**Staphylococcus aureus arcC2 (Carbamate kinase 2) [Q7X2S2]**

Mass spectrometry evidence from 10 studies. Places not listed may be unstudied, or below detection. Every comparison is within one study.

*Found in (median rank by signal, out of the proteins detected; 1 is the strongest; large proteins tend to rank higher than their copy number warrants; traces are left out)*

- cultured cells: no. 350 of 1200 (6 studies, 210 to 970)

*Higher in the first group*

- sorafenib-resistant isolate (3rd) vs wild type [Staphylococcus aureus NCTC 8325 cells grown in B medium]: 18-fold (n=4)
- monensin-resistant mutant 3 vs susceptible parent strain [Staphylococcus aureus USA300 JE2 strains grown in Mueller-Hinton broth]: 3.8-fold (n=2)
- monensin-resistant mutant 4 vs susceptible parent strain [Staphylococcus aureus USA300 JE2 strains grown in Mueller-Hinton broth]: 2-fold (n=2)
- 3.13 µM I16 vs DMSO, stationary phase [Staphylococcus aureus NCTC 8325 cultures in stationary growth phase]: 1.9-fold (n=3)
- 6 µM L15 (5 h) vs DMSO [Staphylococcus aureus USA300 Lac (JE2) cells]: 2-fold (n=4)
- 6 h vs 3 h of growth [cells of Staphylococcus aureus USA300 LAC grown in TSB]: 1.9-fold (n=4)
- 16 h vs 3 h of growth [cells of Staphylococcus aureus USA300 LAC grown in TSB]: 4-fold (n=4)
- growth in milk vs growth on BHI [Staphylococcus aureus JE2 (MRSA) cultures grown on agar]: quantified only in Milk (n=5)
- growth in milk vs growth on bovine serum [Staphylococcus aureus JE2 (MRSA) cultures grown on agar]: 2.4-fold (n=5)